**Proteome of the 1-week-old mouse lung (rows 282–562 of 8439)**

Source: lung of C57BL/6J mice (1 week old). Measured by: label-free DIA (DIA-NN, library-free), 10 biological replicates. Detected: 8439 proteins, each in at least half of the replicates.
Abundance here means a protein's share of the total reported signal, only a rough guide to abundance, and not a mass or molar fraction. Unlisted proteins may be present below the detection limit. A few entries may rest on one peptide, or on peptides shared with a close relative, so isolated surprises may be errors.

rank,symbol,protein,amount (%),seen in
282,Srsf1,Serine/arginine-rich splicing factor 1,0.048,10/10
283,Pgam1,Phosphoglycerate mutase 1,0.048,10/10
284,Rab1a,Ras-related protein Rab-1A,0.048,10/10
285,Rab14,Ras-related protein Rab-14,0.048,10/10
286,Cnn2,Calponin-2,0.048,10/10
287,Cox6b1,Cytochrome c oxidase subunit 6B1,0.048,10/10
288,Vdac2,Non-selective voltage-gated ion channel VDAC2,0.048,10/10
289,Anxa4,Annexin A4,0.048,10/10
290,Cox6c,Cytochrome c oxidase subunit 6C,0.048,10/10
291,Dync1h1,Cytoplasmic dynein 1 heavy chain 1,0.048,10/10
292,Pla2r1,Secretory phospholipase A2 receptor,0.047,10/10
293,Npm1,Nucleophosmin,0.047,10/10
294,Lasp1,LIM and SH3 domain protein 1,0.047,10/10
295,Clic5,Chloride intracellular channel protein 5,0.047,10/10
296,Park7,Parkinson disease protein 7 homolog,0.047,10/10
297,Col6a3,"Collagen, type VI, alpha 3",0.047,10/10
298,Cotl1,Coactosin-like protein,0.047,10/10
299,Crip1,Cysteine-rich protein 1,0.046,10/10
300,Gsta4,Glutathione S-transferase A4,0.046,10/10
301,Rbm3,RNA-binding protein 3,0.046,10/10
302,Ezr,Ezrin,0.046,10/10
303,Eef1d,Elongation factor 1-delta,0.046,10/10
304,Rpl23a,Large ribosomal subunit protein uL23,0.046,10/10
305,Rbp1,Retinol-binding protein 1,0.046,10/10
306,Anxa1,Annexin A1,0.046,10/10
307,Des,Desmin,0.046,10/10
308,Ncl,Nucleolin,0.045,10/10
309,Tnc,Tenascin,0.045,10/10
310,Scp2,Sterol carrier protein 2,0.045,10/10
311,Acaa2,"3-ketoacyl-CoA thiolase, mitochondrial",0.045,10/10
312,Hint1,Adenosine 5'-monophosphoramidase HINT1,0.045,10/10
313,Psme1,Proteasome activator complex subunit 1,0.045,10/10
314,Rpl9,Large ribosomal subunit protein uL6,0.045,10/10
315,Cox4i1,"Cytochrome c oxidase subunit 4 isoform 1, mitochondrial",0.045,10/10
316,Hnrnpa0,Heterogeneous nuclear ribonucleoprotein A0,0.044,10/10
317,Iqgap1,Ras GTPase-activating-like protein IQGAP1,0.044,10/10
318,Ralb,Ras-related protein Ral-B,0.044,10/10
319,Serpinb9,Leukocyte elastase inhibitor,0.044,10/10
320,Arpc3,Actin-related protein 2/3 complex subunit 3,0.044,10/10
321,Rps27,Small ribosomal subunit protein eS27,0.044,10/10
322,Psip1,PC4 and SFRS1-interacting protein,0.044,10/10
323,Rpl28,Large ribosomal subunit protein eL28,0.044,10/10
324,Syncrip,Heterogeneous nuclear ribonucleoprotein Q,0.043,10/10
325,Atp5f1c,"ATP synthase F(1) complex subunit gamma, mitochondrial",0.043,10/10
326,Nme2,Nucleoside diphosphate kinase B,0.043,10/10
327,Pygm,"Glycogen phosphorylase, muscle form",0.043,10/10
328,Snrpb,Small nuclear ribonucleoprotein-associated protein B,0.043,10/10
329,Rpl35a,Large ribosomal subunit protein eL33,0.043,10/10
330,Myo5c,Myosin VC,0.043,10/10
331,Rpl24,Large ribosomal subunit protein eL24,0.043,10/10
332,Atox1,Copper transport protein ATOX1,0.043,10/10
333,Sftpc,Surfactant protein C,0.043,10/10
334,Cnn3,Calponin-3,0.042,10/10
335,Pafah1b2,Platelet-activating factor acetylhydrolase IB subunit alpha2,0.042,10/10
336,Hnrnpl,Heterogeneous nuclear ribonucleoprotein L,0.042,10/10
337,Pabpc1,Polyadenylate-binding protein 1,0.042,10/10
338,Cs,"Citrate synthase, mitochondrial",0.042,10/10
339,Apoa4,Apolipoprotein A-IV,0.042,10/10
340,Eef1g,Elongation factor 1-gamma,0.041,10/10
341,Rps23,Small ribosomal subunit protein uS12,0.041,10/10
342,Akr1b1,Aldo-keto reductase family 1 member B1,0.041,10/10
343,Clta,Clathrin light chain A,0.041,10/10
344,Pgk1,Phosphoglycerate kinase 1,0.041,10/10
345,Ube2n,Ubiquitin-conjugating enzyme E2 N,0.041,10/10
346,Tardbp,TAR DNA-binding protein 43,0.041,10/10
347,Rpl32,Large ribosomal subunit protein eL32,0.041,10/10
348,Ppp2r1a,Serine/threonine-protein phosphatase 2A 65 kDa regulatory subunit A alpha isoform,0.041,10/10
349,Rpl18a,Large ribosomal subunit protein eL20,0.041,10/10
350,Rpl36,Large ribosomal subunit protein eL36,0.041,10/10
351,Ahsg,Alpha-2-HS-glycoprotein,0.041,10/10
352,Ywhag,14-3-3 protein gamma,0.041,10/10
353,Prx,Periaxin,0.041,10/10
354,Bcam,Basal cell adhesion molecule,0.04,10/10
355,Col4a1,Collagen alpha-1(IV) chain,0.04,10/10
356,Lmo7,LIM domain only 7,0.04,10/10
357,Septin7,Septin-7,0.04,10/10
358,Ctnna1,Catenin alpha-1,0.039,10/10
359,Lamc1,Laminin subunit gamma-1,0.039,10/10
360,Rsu1,Ras suppressor protein 1,0.039,10/10
361,Gnb1,Guanine nucleotide-binding protein G(I)/G(S)/G(T) subunit beta-1,0.039,10/10
362,Srsf7,Serine/arginine-rich splicing factor 7,0.039,10/10
363,Psmb2,Proteasome subunit beta type-2,0.039,10/10
364,Cd36,Platelet glycoprotein 4,0.039,10/10
365,Rpl21,Large ribosomal subunit protein eL21,0.038,10/10
366,Anp32b,Acidic leucine-rich nuclear phosphoprotein 32 family member B,0.038,10/10
367,Atp5pb,"ATP synthase peripheral stalk subunit b, mitochondrial",0.038,10/10
368,Fbn1,Fibrillin-1,0.038,10/10
369,Rpl17,Large ribosomal subunit protein uL22,0.038,10/10
370,Aco2,"Aconitate hydratase, mitochondrial",0.037,10/10
371,Col1a2,Collagen alpha-2(I) chain,0.037,10/10
372,Scn7a,Sodium channel protein type 7 subunit alpha,0.037,10/10
373,Rpn1,Dolichyl-diphosphooligosaccharide--protein glycosyltransferase subunit 1,0.037,10/10
374,Gpx1,Glutathione peroxidase 1,0.037,10/10
375,Rpl31,Large ribosomal subunit protein eL31,0.037,10/10
376,Ap2s1,AP-2 complex subunit sigma,0.037,10/10
377,Septin11,Septin-11,0.037,10/10
378,Cox5a,"Cytochrome c oxidase subunit 5A, mitochondrial",0.037,10/10
379,Myo1d,Unconventional myosin-Id,0.037,10/10
380,Ppp2ca,Serine/threonine-protein phosphatase 2A catalytic subunit alpha isoform,0.037,10/10
381,Hadh,"Hydroxyacyl-coenzyme A dehydrogenase, mitochondrial",0.037,10/10
382,Rras2,Ras-related protein R-Ras2,0.036,10/10
383,Acot2,"Acyl-coenzyme A thioesterase 2, mitochondrial",0.036,10/10
384,Taldo1,Transaldolase,0.036,10/10
385,Cyb5r3,NADH-cytochrome b5 reductase 3,0.036,10/10
386,Zyx,Zyxin,0.036,10/10
387,Q3TEI4,Uncharacterized protein C15orf39 homolog,0.035,10/10
388,Rpl36a,Large ribosomal subunit protein eL42,0.035,10/10
389,Pebp1,Phosphatidylethanolamine-binding protein 1,0.035,10/10
390,Abracl,Costars family protein ABRACL,0.035,10/10
391,Atp5pd,"ATP synthase peripheral stalk subunit d, mitochondrial",0.035,10/10
392,Ppl,Periplakin,0.035,10/10
393,Rpl19,Large ribosomal subunit protein eL19,0.035,10/10
394,Sri,Sorcin,0.035,10/10
395,S100a9,Protein S100-A9,0.035,10/10
396,Lims1,LIM and senescent cell antigen-like-containing domain protein 1,0.034,10/10
397,Gucy1a1,Guanylate cyclase soluble subunit alpha-1,0.034,10/10
398,Cct3,T-complex protein 1 subunit gamma,0.034,10/10
399,Rab5b,Ras-related protein Rab-5B,0.034,10/10
400,Arpc2,Actin-related protein 2/3 complex subunit 2,0.034,10/10
401,Gstp1,Glutathione S-transferase P 1,0.034,10/10
402,Cttn,Src substrate cortactin,0.034,10/10
403,Nono,Non-POU domain-containing octamer-binding protein,0.034,10/10
404,Cd93,Complement component C1q receptor,0.034,10/10
405,Khdrbs1,"KH domain-containing, RNA-binding, signal transduction-associated protein 1",0.034,10/10
406,Trim28,Transcription intermediary factor 1-beta,0.034,10/10
407,Ehd1,EH domain-containing protein 1,0.034,10/10
408,Esd,S-formylglutathione hydrolase,0.034,10/10
409,Rps5,Small ribosomal subunit protein uS7,0.033,10/10
410,Cat,Catalase,0.033,10/10
411,Cald1,Caldesmon 1,0.033,10/10
412,Adk,Adenosine kinase,0.033,10/10
413,Arf4,ADP-ribosylation factor 4,0.033,10/10
414,Cyp2f2,Cytochrome P450 2F2,0.033,10/10
415,Mettl13,eEF1A lysine and N-terminal methyltransferase,0.033,10/10
416,Rbbp7,Histone-binding protein RBBP7,0.033,10/10
417,Epb41l2,Band 4.1-like protein 2,0.033,10/10
418,Arpc5,Actin-related protein 2/3 complex subunit 5,0.033,10/10
419,Got2,"Aspartate aminotransferase, mitochondrial",0.033,10/10
420,Usf3,"Gene model 608, (NCBI)",0.033,10/10
421,Tns1,Tensin-1,0.033,10/10
422,Actr3,Actin-related protein 3,0.032,10/10
423,Arhgap1,Rho GTPase-activating protein 1,0.032,10/10
424,Akr1e2,"1,5-anhydro-D-fructose reductase",0.032,10/10
425,Myo1c,Unconventional myosin-Ic,0.032,10/10
426,Prep,Prolyl endopeptidase,0.032,10/10
427,Mapk1,Mitogen-activated protein kinase 1,0.032,10/10
428,Ckap4,Cytoskeleton-associated protein 4,0.032,10/10
429,Uba1,Ubiquitin-like modifier-activating enzyme 1,0.032,10/10
430,Ybx1,Y-box-binding protein 1,0.032,10/10
431,Psma1,Proteasome subunit alpha type-1,0.032,10/10
432,Cox5b,"Cytochrome c oxidase subunit 5B, mitochondrial",0.031,10/10
433,Pmp2,Myelin P2 protein,0.031,10/10
434,Pls3,Plastin-3,0.031,10/10
435,Ndufa4,Cytochrome c oxidase subunit NDUFA4,0.031,10/10
436,Ganab,Neutral alpha-glucosidase AB,0.031,10/10
437,Gsto1,Glutathione S-transferase omega-1,0.031,10/10
438,Ddost,Dolichyl-diphosphooligosaccharide--protein glycosyltransferase 48 kDa subunit,0.031,10/10
439,Pa2g4,Proliferation-associated protein 2G4,0.031,10/10
440,Ube2i,SUMO-conjugating enzyme UBC9,0.031,10/10
441,Napsa,Napsin-A,0.031,10/10
442,Ap2b1,AP-2 complex subunit beta,0.031,10/10
443,Tubb2a,Tubulin beta-2A chain,0.031,10/10
444,Mal2,Protein MAL2,0.031,10/10
445,Ighg2b,Immunoglobulin heavy constant gamma 2B,0.031,10/10
446,Cct6a,T-complex protein 1 subunit zeta,0.03,10/10
447,Plec,Plectin,0.03,10/10
448,Hspg2,Basement membrane-specific heparan sulfate proteoglycan core protein,0.03,10/10
449,Blvrb,Flavin reductase (NADPH),0.03,10/10
450,Glud1,"Glutamate dehydrogenase 1, mitochondrial",0.03,10/10
451,Fermt2,Fermitin family homolog 2,0.03,10/10
452,Fasn,Fatty acid synthase,0.03,10/10
453,Rpl5,Large ribosomal subunit protein uL18,0.03,10/10
454,Snrpd3,Small nuclear ribonucleoprotein Sm D3,0.03,10/10
455,Atp5me,"ATP synthase F(0) complex subunit e, mitochondrial",0.03,10/10
456,Ehd4,EH domain-containing protein 4,0.03,10/10
457,Actr1a,Alpha-centractin,0.03,10/10
458,Myadm,Myeloid-associated differentiation marker,0.03,10/10
459,H2ac21,Histone H2A type 2-B,0.029,10/10
460,Fam193b,Protein FAM193B,0.029,10/10
461,Psma4,Proteasome subunit alpha type-4,0.029,10/10
462,Pgd,"6-phosphogluconate dehydrogenase, decarboxylating",0.029,10/10
463,Rbmx,"RNA-binding motif protein, X chromosome",0.029,10/10
464,Mgst1,Microsomal glutathione S-transferase 1,0.029,10/10
465,Atp5if1,"ATPase inhibitor, mitochondrial",0.029,10/10
466,Ppic,Peptidyl-prolyl cis-trans isomerase C,0.029,10/10
467,Psmd2,26S proteasome non-ATPase regulatory subunit 2,0.029,10/10
468,Ugt1a6,UDP-glucuronosyltransferase 1A6,0.029,10/10
469,Cyb5a,Cytochrome b5,0.029,10/10
470,Oat,"Ornithine aminotransferase, mitochondrial",0.029,10/10
471,Psma6,Proteasome subunit alpha type-6,0.029,10/10
472,Vdac3,Non-selective voltage-gated ion channel VDAC3,0.029,10/10
473,Ctsd,Cathepsin D,0.028,10/10
474,Mettl7a1,Methyltransferase-like 7A1,0.028,10/10
475,Txndc12,Thioredoxin domain-containing protein 12,0.028,10/10
476,Ssr1,Translocon-associated protein subunit alpha,0.028,10/10
477,Ergic3,Endoplasmic reticulum-Golgi intermediate compartment protein 3,0.028,10/10
478,Rcn3,Reticulocalbin-3,0.028,10/10
479,Capns1,Calpain small subunit 1,0.028,10/10
480,Canx,Calnexin,0.028,10/10
481,Prdx3,"Thioredoxin-dependent peroxide reductase, mitochondrial",0.028,10/10
482,Pgrmc1,Membrane-associated progesterone receptor component 1,0.028,10/10
483,Hdlbp,Vigilin,0.028,10/10
484,Rpl38,Large ribosomal subunit protein eL38,0.028,10/10
485,Elavl1,ELAV-like protein 1,0.028,10/10
486,Rps17,Small ribosomal subunit protein eS17,0.028,10/10
487,Tppp3,Tubulin polymerization-promoting protein family member 3,0.028,10/10
488,Capn2,Calpain-2 catalytic subunit,0.028,10/10
489,Psma7,Proteasome subunit alpha type-7,0.028,10/10
490,Mocs3,Adenylyltransferase and sulfurtransferase MOCS3,0.028,10/10
491,Hnrnpul2,Heterogeneous nuclear ribonucleoprotein U-like protein 2,0.028,10/10
492,Lamb1,Laminin subunit beta-1,0.028,10/10
493,Rab7a,Ras-related protein Rab-7a,0.028,10/10
494,Cct8,T-complex protein 1 subunit theta,0.028,10/10
495,Ogdh,2-oxoglutarate dehydrogenase complex component E1,0.028,10/10
496,Khsrp,Far upstream element-binding protein 2,0.027,10/10
497,Dlat,"Dihydrolipoyllysine-residue acetyltransferase component of pyruvate dehydrogenase complex, mitochondrial",0.027,10/10
498,Gpi,Glucose-6-phosphate isomerase,0.027,10/10
499,Ewsr1,RNA-binding protein EWS,0.027,10/10
500,Sumo2,Small ubiquitin-related modifier 2,0.027,10/10
501,Serpinb6,Serpin B6,0.027,10/10
502,Dlst,"Dihydrolipoyllysine-residue succinyltransferase component of 2-oxoglutarate dehydrogenase complex, mitochondrial",0.027,10/10
503,Stmn1,Stathmin,0.027,10/10
504,Txnl1,Thioredoxin-like protein 1,0.027,10/10
505,Gprc5a,Retinoic acid-induced protein 3,0.027,10/10
506,Psmc1,26S proteasome regulatory subunit 4,0.027,10/10
507,Ilk,Scaffold protein ILK,0.027,10/10
508,Cct5,T-complex protein 1 subunit epsilon,0.027,10/10
509,Stfa1,Stefin-1,0.027,10/10
510,Hspa9,"Stress-70 protein, mitochondrial",0.027,10/10
511,Fscn1,Fascin,0.026,10/10
512,Ctnnd1,Catenin delta-1,0.026,10/10
513,Rab10,Ras-related protein Rab-10,0.026,10/10
514,Tbca,Tubulin-specific chaperone A,0.026,10/10
515,Coro1c,Coronin-1C,0.026,10/10
516,Set,Protein SET,0.026,10/10
517,Rpn2,Dolichyl-diphosphooligosaccharide--protein glycosyltransferase subunit 2,0.026,10/10
518,Pgls,6-phosphogluconolactonase,0.026,10/10
519,Cd34,Hematopoietic progenitor cell antigen CD34,0.026,10/10
520,Akr1a1,Aldo-keto reductase family 1 member A1,0.026,10/10
521,Lamb2,Laminin subunit beta-2,0.026,10/10
522,Cmpk1,UMP-CMP kinase,0.026,10/10
523,Sepsecs,O-phosphoseryl-tRNA(Sec) selenium transferase,0.026,10/10
524,Ahcy,Adenosylhomocysteinase,0.026,10/10
525,Rps24,Small ribosomal subunit protein eS24,0.026,10/10
526,Maoa,Amine oxidase [flavin-containing] A,0.026,10/10
527,Eif4h,Eukaryotic translation initiation factor 4H,0.026,10/10
528,Atp5pf,"ATP synthase peripheral stalk subunit F6, mitochondrial",0.026,10/10
529,Hp1bp3,Heterochromatin protein 1-binding protein 3,0.026,10/10
530,Pdia4,Protein disulfide-isomerase A4,0.026,10/10
531,Dbi,Acyl-CoA-binding protein,0.026,10/10
532,Cct7,T-complex protein 1 subunit eta,0.026,10/10
533,Kif13a,Kinesin-like protein KIF13A,0.025,10/10
534,Cdh17,Cadherin-17,0.025,5/10
535,Sec61b,Protein transport protein Sec61 subunit beta,0.025,10/10
536,Sh3bgrl3,SH3 domain-binding glutamic acid-rich-like protein 3,0.025,10/10
537,Lpp,Lipoma-preferred partner homolog,0.025,10/10
538,Gng5,Guanine nucleotide-binding protein G(I)/G(S)/G(O) subunit gamma-5,0.025,10/10
539,Nedd8,Ubiquitin-like protein NEDD8,0.025,10/10
540,Tbc1d8b,TBC1 domain family member 8B,0.025,10/10
541,Etfa,"Electron transfer flavoprotein subunit alpha, mitochondrial",0.025,10/10
542,Atp5f1d,"ATP synthase F(1) complex subunit delta, mitochondrial",0.025,10/10
543,Fer1l6,Fer-1-like 6 (C. elegans),0.025,10/10
544,Vasp,Vasodilator-stimulated phosphoprotein,0.025,10/10
545,Marcksl1,MARCKS-related protein,0.025,10/10
546,Cbr1,Carbonyl reductase [NADPH] 1,0.025,10/10
547,Spmap2l,Sperm microtubule associated protein 2-like,0.025,10/10
548,Kpnb1,Importin subunit beta-1,0.025,10/10
549,Hadha,"Trifunctional enzyme subunit alpha, mitochondrial",0.025,10/10
550,Ptms,Parathymosin,0.025,10/10
551,Glo1,Lactoylglutathione lyase,0.025,10/10
552,Pcna,Proliferating cell nuclear antigen,0.025,10/10
553,Clic4,Chloride intracellular channel protein 4,0.025,10/10
554,Acat1,"Acetyl-CoA acetyltransferase, mitochondrial",0.025,10/10
555,Ctnnb1,Catenin beta-1,0.025,10/10
556,Mfap4,Microfibril-associated glycoprotein 4,0.024,10/10
557,Psma2,Proteasome subunit alpha type-2,0.024,10/10
558,Cct2,T-complex protein 1 subunit beta,0.024,10/10
559,Fubp1,Far upstream element-binding protein 1,0.024,10/10
560,Rab35,Ras-related protein Rab-35,0.024,10/10
561,Copa,Coatomer subunit alpha,0.024,10/10
562,Thbd,Thrombomodulin,0.024,10/10